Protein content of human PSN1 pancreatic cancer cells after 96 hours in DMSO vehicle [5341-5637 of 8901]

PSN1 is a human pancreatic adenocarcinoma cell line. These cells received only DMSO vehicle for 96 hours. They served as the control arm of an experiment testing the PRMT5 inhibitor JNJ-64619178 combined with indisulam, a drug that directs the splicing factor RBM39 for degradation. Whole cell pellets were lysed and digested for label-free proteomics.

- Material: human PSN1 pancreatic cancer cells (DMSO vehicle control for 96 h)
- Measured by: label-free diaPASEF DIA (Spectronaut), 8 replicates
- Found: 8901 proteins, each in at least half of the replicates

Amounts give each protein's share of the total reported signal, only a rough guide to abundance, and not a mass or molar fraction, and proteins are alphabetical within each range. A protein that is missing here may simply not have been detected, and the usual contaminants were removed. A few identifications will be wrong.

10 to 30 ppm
symbol	accession	name
AASDH	Q4L235	Beta-alanine-activating enzyme
ABHD16A	O95870	Phosphatidylserine lipase ABHD16A
ABLIM1	O14639	Actin-binding LIM protein 1
ABRAXAS1	Q6UWZ7	BRCA1-A complex subunit Abraxas 1
ACTR1B	P42025	Beta-centractin
ACTR6	Q9GZN1	Actin-related protein 6
ACTR8	Q9H981	Actin-related protein 8
ADGRE2	Q9UHX3	Adhesion G protein-coupled receptor E2
AGAP3	Q96P47	Arf-GAP with GTPase, ANK repeat and PH domain-containing protein 3
AGO3	Q9H9G7	Protein argonaute-3
AKR1B10	O60218	Aldo-keto reductase family 1 member B10
ALDH4A1	P30038	Delta-1-pyrroline-5-carboxylate dehydrogenase, mitochondrial
ANAPC10	Q9UM13	Anaphase-promoting complex subunit 10
ANAPC16	Q96DE5	Anaphase-promoting complex subunit 16
APOBEC3F	Q8IUX4	DNA dC->dU-editing enzyme APOBEC-3F
ARFRP1	Q13795	ADP-ribosylation factor-related protein 1
ARHGAP12	Q8IWW6	Rho GTPase-activating protein 12
ARHGEF11	O15085	Rho guanine nucleotide exchange factor 11
ARSJ	Q5FYB0	Arylsulfatase J
ASAP2	O43150	Arf-GAP with SH3 domain, ANK repeat and PH domain-containing protein 2
ATF6	P18850	Cyclic AMP-dependent transcription factor ATF-6 alpha
ATXN3	P54252	Ataxin-3
AURKB	Q96GD4	Aurora kinase B
B3GALNT2	Q8NCR0	UDP-GalNAc:beta-1,3-N-acetylgalactosaminyltransferase 2
BCAS3	Q9H6U6	BCAS3 microtubule associated cell migration factor
BECN1	Q14457	Beclin-1
BRAP	Q7Z569	BRCA1-associated protein
BRD1	O95696	Bromodomain-containing protein 1
BRD8	Q9H0E9	Bromodomain-containing protein 8
BRMS1	Q9HCU9	Breast cancer metastasis-suppressor 1
BSDC1	Q9NW68	BSD domain-containing protein 1
BTD	P43251	Biotinidase
C16orf87	Q6PH81	UPF0547 protein C16orf87
C5orf24	Q7Z6I8	UPF0461 protein C5orf24
CAMKV	Q8NCB2	CaM kinase-like vesicle-associated protein
CAMLG	P49069	Guided entry of tail-anchored proteins factor CAMLG
CAPN15	O75808	Calpain-15
CASKIN2	Q8WXE0	Caskin-2
CCM2L	Q9NUG4	Cerebral cavernous malformations 2 protein-like
CCS	O14618	Copper chaperone for superoxide dismutase
CD14	P08571	Monocyte differentiation antigen CD14
CDCA8	Q53HL2	Borealin
CDK17	Q00537	Cyclin-dependent kinase 17
CDYL	Q9Y232	Chromodomain Y-like protein
CEP78	Q5JTW2	Centrosomal protein of 78 kDa
CETN2	P41208	Centrin-2
CHMP4A	Q9BY43	Charged multivesicular body protein 4a
CHPT1	Q8WUD6	Cholinephosphotransferase 1
CIAO3	Q9H6Q4	Cytosolic iron-sulfur assembly component 3
CLDN4	O14493	Claudin-4
CLK2	P49760	Dual specificity protein kinase CLK2
COMMD1	Q8N668	COMM domain-containing protein 1
CPNE7	Q9UBL6	Copine-7
CRACR2A	Q9BSW2	EF-hand calcium-binding domain-containing protein 4B
CRTC1	Q6UUV9	CREB-regulated transcription coactivator 1
CTSA	P10619	Lysosomal protective protein
CWC25	Q9NXE8	Pre-mRNA-splicing factor CWC25 homolog
CYFIP2	Q96F07	Cytoplasmic FMR1-interacting protein 2
DCAF11	Q8TEB1	DDB1- and CUL4-associated factor 11
DCAF5	Q96JK2	DDB1- and CUL4-associated factor 5
DDHD2	O94830	Triacylglycerol hydrolase DDHD2
DDX11	Q96FC9	ATP-dependent DNA helicase DDX11
DDX11L8	A8MPP1	Putative ATP-dependent DNA helicase DDX11-like protein 8
DDX59	Q5T1V6	Probable ATP-dependent RNA helicase DDX59
DENND4A	Q7Z401	C-myc promoter-binding protein
DGKA	P23743	Diacylglycerol kinase alpha
DHRS2	Q13268	Dehydrogenase/reductase SDR family member 2, mitochondrial
DHRSX	Q8N5I4	Polyprenol dehydrogenase
DTWD2	Q8NBA8	tRNA-uridine aminocarboxypropyltransferase 2
DTX3L	Q8TDB6	E3 ubiquitin-protein ligase DTX3L
DVL2	O14641	Segment polarity protein dishevelled homolog DVL-2
ECT2	Q9H8V3	Protein ECT2
EEF1AKMT1	Q8WVE0	EEF1A lysine methyltransferase 1
EMC10	Q5UCC4	ER membrane protein complex subunit 10
EMC9	Q9Y3B6	ER membrane protein complex subunit 9
ENTR1	Q96C92	Endosome-associated-trafficking regulator 1
EOGT	Q5NDL2	EGF domain-specific O-linked N-acetylglucosamine transferase
FAM234B	A2RU67	Protein FAM234B
FAM8A1	Q9UBU6	Protein FAM8A1
FAR2	Q96K12	Fatty acyl-CoA reductase 2
FARP2	O94887	FERM, ARHGEF and pleckstrin domain-containing protein 2
FASTKD1	Q53R41	FAST kinase domain-containing protein 1, mitochondrial
FGF2	P09038	Fibroblast growth factor 2
FIG4	Q92562	Polyphosphoinositide phosphatase
FNBP1L	Q5T0N5	Formin-binding protein 1-like
FNTB	P49356	Protein farnesyltransferase subunit beta
FOSL1	P15407	Fos-related antigen 1
FPGS	Q05932	Folylpolyglutamate synthase, mitochondrial
GARRE1	O15063	Granule associated Rac and RHOG effector protein 1
GATAD1	Q8WUU5	GATA zinc finger domain-containing protein 1
GATB	O75879	Glutamyl-tRNA(Gln) amidotransferase subunit B, mitochondrial
GCOM1	H8Y6P7	DNA-directed RNA polymerase II subunit GRINL1A
GEMIN8	Q9NWZ8	Gem-associated protein 8
GHDC	Q8N2G8	GH3 domain-containing protein
GORASP1	Q9BQQ3	Golgi reassembly-stacking protein 1
GPR108	Q9NPR9	Protein GPR108
GPR89A/GPR89B	B7ZAQ6	Golgi pH regulator A
GRB10	Q13322	Growth factor receptor-bound protein 10
HDDC3	Q8N4P3	Guanosine-3',5'-bis(diphosphate) 3'-pyrophosphohydrolase MESH1
HERC5	Q9UII4	E3 ISG15--protein ligase HERC5
HIRIP3	Q9BW71	HIRA-interacting protein 3
HMMR	O75330	Hyaluronan mediated motility receptor
HOMER1	Q86YM7	Homer protein homolog 1
HOMER3	Q9NSC5	Homer protein homolog 3
HOXB9	P17482	Homeobox protein Hox-B9
HOXC8	P31273	Homeobox protein Hox-C8
HPGD	P15428	15-hydroxyprostaglandin dehydrogenase [NAD(+)]
HSPA12A	O43301	Heat shock 70 kDa protein 12A
ICMT	O60725	Protein-S-isoprenylcysteine O-methyltransferase
ICOSLG	O75144	ICOS ligand
IFIT1	P09914	Antiviral innate immune response effector IFIT1
IFIT3	O14879	Interferon-induced protein with tetratricopeptide repeats 3
IFT57	Q9NWB7	Intraflagellar transport protein 57 homolog
IL6ST	P40189	Interleukin-6 receptor subunit beta
INPP4A	Q96PE3	Inositol polyphosphate-4-phosphatase type I A
INTS12	Q96CB8	Integrator complex subunit 12
IQGAP3	Q86VI3	Ras GTPase-activating-like protein IQGAP3
JADE1	Q6IE81	Protein Jade-1
JUNB	P17275	Transcription factor JunB
KANK2	Q63ZY3	KN motif and ankyrin repeat domain-containing protein 2
KAT8	Q9H7Z6	Histone acetyltransferase KAT8
KDM2B	Q8NHM5	Lysine-specific demethylase 2B
KDM4A	O75164	Lysine-specific demethylase 4A
KIAA0930	Q6ICG6	Uncharacterized protein KIAA0930
KIF23	Q02241	Kinesin-like protein KIF23
KLC4	Q9NSK0	Kinesin light chain 4
KLHL2	O95198	Kelch-like protein 2
KMT2D	O14686	Histone-lysine N-methyltransferase 2D
LAMTOR5	O43504	Ragulator complex protein LAMTOR5
LDHB	P07195	L-lactate dehydrogenase B chain
LDLRAP1	Q5SW96	Low density lipoprotein receptor adapter protein 1
LIG4	P49917	DNA ligase 4
LIMK1	P53667	LIM domain kinase 1
LIMK2	P53671	LIM domain kinase 2
LIN37	Q96GY3	Protein lin-37 homolog
LYRM4	Q9HD34	LYR motif-containing protein 4
MAD2L1BP	Q15013	MAD2L1-binding protein
MAP3K4	Q9Y6R4	Mitogen-activated protein kinase kinase kinase 4
MEA1	A0A2R8Y7W8	Male-enhanced antigen 1
MEAK7	Q6P9B6	MTOR-associated protein MEAK7
MED21	Q13503	Mediator of RNA polymerase II transcription subunit 21
MEF2D	Q14814	Myocyte-specific enhancer factor 2D
METTL5	Q9NRN9	rRNA N(6)-adenosine-methyltransferase METTL5
Mgu	P10746	Uroporphyrinogen-III synthase
MINK1	Q8N4C8	Misshapen-like kinase 1
MLST8	Q9BVC4	Target of rapamycin complex subunit LST8
MNAT1	P51948	CDK-activating kinase assembly factor MAT1
MPP1	Q00013	55 kDa erythrocyte membrane protein
MRPL51	Q4U2R6	Large ribosomal subunit protein mL51
MTERF3	Q96E29	Transcription termination factor 3, mitochondrial
MTNAP1	Q9BSJ5	Mitochondrial nucleoid-associated protein 1
MYC	P01106	Myc proto-oncogene protein
NECTIN2	Q92692	Nectin-2
NEDD1	Q8NHV4	Protein NEDD1
NFIA	Q12857	Nuclear factor 1 A-type
NOTCH2	Q04721	Neurogenic locus notch homolog protein 2
NOX3	Q9HBY0	NADPH oxidase 3
NR2F1	P10589	COUP transcription factor 1
NRDE2	Q9H7Z3	Nuclear exosome regulator NRDE2
NSUN6	Q8TEA1	tRNA (cytosine(72)-C(5))-methyltransferase NSUN6
NT5C3B	Q969T7	7-methylguanosine phosphate-specific 5'-nucleotidase
NUF2	Q9BZD4	Kinetochore protein Nuf2
NUP42	O15504	Nucleoporin NUP42
OASL	Q15646	2'-5'-oligoadenylate synthase-like protein
OPTN	Q96CV9	Optineurin
ORAI1	Q96D31	Calcium release-activated calcium channel protein 1
OS9	Q13438	Protein OS-9
PATZ1	Q9HBE1	POZ-, AT hook-, and zinc finger-containing protein 1
PCIF1	Q9H4Z3	mRNA (2'-O-methyladenosine-N(6)-)-methyltransferase
PET100	P0DJ07	Protein PET100 homolog, mitochondrial
PEX19	P40855	Peroxisomal biogenesis factor 19
PFKFB4	Q16877	6-phosphofructo-2-kinase/fructose-2,6-bisphosphatase 4
PGK2	P07205	Phosphoglycerate kinase 2
PHACTR4	Q8IZ21	Phosphatase and actin regulator 4
PHRF1	Q9P1Y6	PHD and RING finger domain-containing protein 1
PKIB	Q9C010	cAMP-dependent protein kinase inhibitor beta
PLCB4	Q15147	1-phosphatidylinositol 4,5-bisphosphate phosphodiesterase beta-4
POGK	Q9P215	Pogo transposable element with KRAB domain
POLR1H	Q9P1U0	DNA-directed RNA polymerase I subunit RPA12
POLR2I	P36954	DNA-directed RNA polymerase II subunit RPB9
POLR2J	P52435	DNA-directed RNA polymerase II subunit RPB11-a
PPIL2	Q13356	RING-type E3 ubiquitin-protein ligase PPIL2
PPP1R9A	Q9ULJ8	Neurabin-1
PPP2R2D	Q66LE6	Serine/threonine-protein phosphatase 2A 55 kDa regulatory subunit B delta isoform
PPTC7	Q8NI37	Protein phosphatase PTC7 homolog
PRC1	O43663	Protein regulator of cytokinesis 1
PROSER2	Q86WR7	Proline and serine-rich protein 2
PRPF39	Q86UA1	Pre-mRNA-processing factor 39
PRR12	Q9ULL5	Proline-rich protein 12
PRUNE1	Q86TP1	Exopolyphosphatase PRUNE1
PSME3IP1	Q9GZU8	PSME3-interacting protein
PTER	Q96BW5	N-acetyltaurine hydrolase
PYROXD2	Q8N2H3	Pyridine nucleotide-disulfide oxidoreductase domain-containing protein 2
R3HDM4	Q96D70	R3H domain-containing protein 4
RABGEF1	Q9UJ41	Rab5 GDP/GTP exchange factor
RACGAP1	Q9H0H5	Rac GTPase-activating protein 1
RAD9A	Q99638	Cell cycle checkpoint control protein RAD9A
RALGAPA2	Q2PPJ7	Ral GTPase-activating protein subunit alpha-2
RASSF1	Q9NS23	Ras association domain-containing protein 1
RBMS1	P29558	RNA-binding motif, single-stranded-interacting protein 1
RBSN	Q9H1K0	Rabenosyn-5
RFFL	Q8WZ73	E3 ubiquitin-protein ligase rififylin
RFX2	P48378	DNA-binding protein RFX2
RIC8B	Q9NVN3	Chaperone Ric-8B
RNF181	Q9P0P0	E3 ubiquitin-protein ligase RNF181
RNF41	Q9H4P4	E3 ubiquitin-protein ligase NRDP1
RNPC3	Q96LT9	RNA-binding region-containing protein 3
RPP25L	Q8N5L8	Ribonuclease P protein subunit p25-like protein
RPS6KB2	Q9UBS0	Ribosomal protein S6 kinase beta-2
RRN3	Q9NYV6	RNA polymerase I-specific transcription initiation factor RRN3
RSPRY1	Q96DX4	RING finger and SPRY domain-containing protein 1
RWDD2B	P57060	RWD domain-containing protein 2B
RWDD4	Q6NW29	RWD domain-containing protein 4
SAP130	Q9H0E3	Histone deacetylase complex subunit SAP130
SATB2	Q9UPW6	DNA-binding protein SATB2
SCAF8	Q9UPN6	SR-related and CTD-associated factor 8
SDE2	Q6IQ49	Splicing regulator SDE2
SEC14L4	Q9UDX3	SEC14-like protein 4
SELENOS	Q9BQE4	Selenoprotein S
SENP1	Q9P0U3	Sentrin-specific protease 1
SERPINA3	P01011	Alpha-1-antichymotrypsin
SETDB1	Q15047	Histone-lysine N-methyltransferase SETDB1
SH3PXD2A	Q5TCZ1	SH3 and PX domain-containing protein 2A
SH3TC1	Q8TE82	SH3 domain and tetratricopeptide repeat-containing protein 1
SIPA1L3	O60292	Signal-induced proliferation-associated 1-like protein 3
SLC25A21	Q9BQT8	Mitochondrial 2-oxodicarboxylate carrier
SLC25A25	Q6KCM7	Mitochondrial adenyl nucleotide antiporter SLC25A25
SLC25A44	Q96H78	Solute carrier family 25 member 44
SLC25A46	Q96AG3	Mitochondrial outer membrane protein SLC25A46
SLC38A9	Q8NBW4	Neutral amino acid transporter 9
SLC41A3	Q96GZ6	Solute carrier family 41 member 3
SLC43A1	O75387	Large neutral amino acids transporter small subunit 3
SMARCA2	P51531	SWI/SNF-related matrix-associated actin-dependent regulator of chromatin subfamily A member 2
SMIM11	P58511	Small integral membrane protein 11
SPG11	Q96JI7	Spatacsin
SPIRE1	Q08AE8	Protein spire homolog 1
SSH1	Q8WYL5	Protein phosphatase Slingshot homolog 1
STARD7	Q9NQZ5	StAR-related lipid transfer protein 7, mitochondrial
STEEP1	Q9H5V9	STING ER exit protein
STX3	Q13277	Syntaxin-3
SVIP	Q8NHG7	Small VCP/p97-interacting protein
TAF1	P21675	Transcription initiation factor TFIID subunit 1
TAF3	Q5VWG9	Transcription initiation factor TFIID subunit 3
TAF7	Q15545	Transcription initiation factor TFIID subunit 7
TAF8	Q7Z7C8	Transcription initiation factor TFIID subunit 8
TANGO6	Q9C0B7	Transport and Golgi organization protein 6 homolog
TBC1D10A	Q9BXI6	TBC1 domain family member 10A
TBC1D22A	Q8WUA7	TBC1 domain family member 22A
TBP	P20226	TATA-box-binding protein
TENT2	Q6PIY7	Poly(A) RNA polymerase GLD2
TGS1	Q96RS0	Trimethylguanosine synthase
TJAP1	Q5JTD0	Tight junction-associated protein 1
TM7SF3	Q9NS93	Transmembrane 7 superfamily member 3
TMEM164	Q5U3C3	Transmembrane protein 164
TMEM181	Q9P2C4	Transmembrane protein 181
TMEM231	Q9H6L2	Transmembrane protein 231
TMEM243	Q9BU79	Transmembrane protein 243
TOMM5	Q8N4H5	Mitochondrial import receptor subunit TOM5 homolog
TP53BP2	Q13625	Apoptosis-stimulating of p53 protein 2
TP53INP2	Q8IXH6	Tumor protein p53-inducible nuclear protein 2
TPCN1	Q9ULQ1	Two pore channel protein 1
TPMT	P51580	Thiopurine S-methyltransferase
TPRG1L	Q5T0D9	Tumor protein p63-regulated gene 1-like protein
TRIM4	Q9C037	E3 ubiquitin-protein ligase TRIM4
TRMT13	Q9NUP7	tRNA:m(4)X modification enzyme TRM13 homolog
TTC17	A0A994J3X0	Tetratricopeptide repeat domain 17
TYW1	Q9NV66	S-adenosyl-L-methionine-dependent tRNA 4-demethylwyosine synthase TYW1
UBAC1	Q9BSL1	Ubiquitin-associated domain-containing protein 1
UBAP1	Q9NZ09	Ubiquitin-associated protein 1
UBTD1	Q9HAC8	Ubiquitin domain-containing protein 1
UPP1	Q16831	Uridine phosphorylase 1
USF1	P22415	Upstream stimulatory factor 1
USP40	A0A7I2YQ75	Ubiquitin specific peptidase 40
VCAM1	P19320	Vascular cell adhesion protein 1
VPS26C	O14972	Vacuolar protein sorting-associated protein 26C
WASF1	Q92558	Actin-binding protein WASF1
WBP4	O75554	WW domain-binding protein 4
WDR41	Q9HAD4	WD repeat-containing protein 41
WDR47	O94967	WD repeat-containing protein 47
WDR54	Q9H977	WD repeat-containing protein 54
WIPF1	O43516	WAS/WASL-interacting protein family member 1
WRAP53	Q9BUR4	Telomerase Cajal body protein 1
YEATS2	Q9ULM3	YEATS domain-containing protein 2
YIPF4	Q9BSR8	Protein YIPF4
ZC3HAV1L	Q96H79	Zinc finger CCCH-type antiviral protein 1-like
ZFP36L1	Q07352	mRNA decay activator protein ZFP36L1
ZFP36L2	P47974	mRNA decay activator protein ZFP36L2
ZFPL1	O95159	Zinc finger protein-like 1
ZMYND11	Q15326	Zinc finger MYND domain-containing protein 11
ZNF236	Q9UL36	Zinc finger protein 236
ZNF280D	Q6N043	Zinc finger protein 280D
ZNF384	Q8TF68	Zinc finger protein 384
ZNF574	Q6ZN55	Zinc finger protein 574
ZNF579	Q8NAF0	Zinc finger protein 579
ZNG1B	Q8IUF1	Zinc-regulated GTPase metalloprotein activator 1B
ZNRD2	O60232	Protein ZNRD2
ZZEF1	O43149	Zinc finger ZZ-type and EF-hand domain-containing protein 1